**Atp6v1b1 V-type proton ATPase subunit B, kidney isoform, Mus musculus [Q91YH6]**

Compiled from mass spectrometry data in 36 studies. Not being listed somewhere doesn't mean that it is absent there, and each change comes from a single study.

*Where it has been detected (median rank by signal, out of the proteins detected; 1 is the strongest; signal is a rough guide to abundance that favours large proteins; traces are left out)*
• kidney tubules  #240 of 6100 (2 studies, 210 to 270)
• glomerulus  #480 of 3300 (2 studies, 460 to 510)
• kidney  #770 of 4300 (21 studies, middle half 650 to 1100)
• kidney glomerulus  #1100 of 8800 (1 study)
• bone marrow inflammatory monocytes  #1100 of 6700 (1 study)
• kidney cortex  #650 of 1800 (1 study)
• sperm  #2200 of 4600 (2 studies, 2000 to 2500)
• blood plasma  #1600 of 2400 (1 study)
• pelvis  #2700 of 6100 (1 study)
• glomeruli  #3800 of 9700 (1 study)
• forearm bone  #3300 of 6400 (1 study)
• calvaria  #2900 of 4600 (1 study)

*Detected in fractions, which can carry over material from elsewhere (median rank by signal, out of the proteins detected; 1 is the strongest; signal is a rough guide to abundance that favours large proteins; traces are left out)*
• striatum, synaptosomes  #320 of 7800 (1 study)
• kidney, extracted fraction  #350 of 2300 (1 study)
• kidney, nuclear extract  #1800 of 7200 (1 study)

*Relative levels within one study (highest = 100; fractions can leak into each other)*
• kidney 100, brain 15, liver 11
• kidney 100, brain 18, liver 15

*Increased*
• 4 weeks vs 1 week of age — kidney of C57BL/6J mice — 1.9-fold (n=10)

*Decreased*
• unilateral ureteral obstruction vs sham operation — kidney of adult mice — 1.7-fold (n=5)
• liver-specific Uox knockout vs control — kidney of mice with hepatocyte-specific Uox deletion and control mice — 1.6-fold (n=6)

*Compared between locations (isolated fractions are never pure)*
• abscess interface vs cortex, 10 days post infection — Mus musculus — quantified only in Cortex 10 dpi (n=2)
• kidney vs brain — Mus musculus — 6.4-fold higher (n=2)
• kidney vs brain — Mus musculus — 5.4-fold higher (n=2)
• kidney vs liver, ZT4 — Mus musculus nuclear extract — quantified only in Kidney ZT4 (n=3)
• kidney vs liver, ZT7 — Mus musculus nuclear extract — quantified only in Kidney ZT7 (n=3)
• kidney vs liver, ZT10 — Mus musculus nuclear extract — quantified only in Kidney ZT10 (n=3)
• abscess vs cortex, 10 days post infection — Mus musculus — quantified only in Cortex 10 dpi (n=2)